== Probable vesicular-fusion protein sec17 homolog (B1D1.150) in Neurospora crassa [Q9P6A5] ==

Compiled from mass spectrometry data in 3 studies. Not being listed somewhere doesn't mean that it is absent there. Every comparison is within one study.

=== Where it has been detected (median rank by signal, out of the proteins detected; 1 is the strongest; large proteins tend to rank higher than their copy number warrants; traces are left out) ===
* cultured cells | #460 of 3200 (2 studies, 450 to 480)
* mycelium | #630 of 3600 (1 study)
* conidia | #650 of 3600 (1 study)